Bos taurus S-phase kinase-associated protein 1 (SKP1) [Q3ZCF3]

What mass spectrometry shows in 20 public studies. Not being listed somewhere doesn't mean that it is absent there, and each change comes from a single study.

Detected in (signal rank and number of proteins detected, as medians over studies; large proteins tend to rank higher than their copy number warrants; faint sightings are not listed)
  testis — rank 300 of 4400 (1 study)
  vitreous humor — rank 230 of 1200 (1 study)
  8-12 cell embryo — rank 300 of 1600 (1 study)
  4-6 cell embryo — rank 400 of 1600 (1 study)
  embryo — rank 440 of 1700 (1 study)
  submandibular gland — rank 700 of 3100 (1 study)
  cerebral cortex — rank 450 of 1200 (1 study)
  corpus luteum — rank 620 of 1700 (1 study)
  arcuate nucleus — rank 1200 of 4300 (1 study)
  oocytes — rank 530 of 840 (1 study)
  rumen epithelium — rank 1000 of 3000 (1 study)
  anterior pituitary — rank 1200 of 3800 (1 study)
  blastocyst — rank 890 of 2000 (1 study)
  sperm — rank 1000 of 2500 (1 study)
  kidney — rank 1500 of 5200 (1 study)
  cumulus cells — rank 1000 of 2100 (1 study)
  MDBK cells — rank 1300 of 3100 (1 study)
  MDBK cells (Bos taurus with Caprine alphaherpesvirus 1) — rank 1300 of 3100 (1 study)
  granulosa cells — rank 1600 of 4100 (1 study)

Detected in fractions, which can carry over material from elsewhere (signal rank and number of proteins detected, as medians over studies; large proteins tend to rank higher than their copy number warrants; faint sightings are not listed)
  rod outer segments, membranes — rank 240 of 2900 (1 study)
  vitreous humor, extracellular vesicles — rank 160 of 970 (1 study)
  oviduct, decellularized extracellular matrix — rank 520 of 2500 (1 study)
  ovarian medulla, decellularized extracellular matrix — rank 540 of 2200 (1 study)
  ovarian cortex, decellularized extracellular matrix — rank 530 of 1900 (1 study)
  uterine fluid, extracellular vesicles — rank 590 of 2100 (1 study)

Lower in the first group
  small extracellular vesicles isolated by ultracentrifugation from foetal bovine serum | heat inactivation after EV depletion vs no heat inactivation | 2.1x (n=3)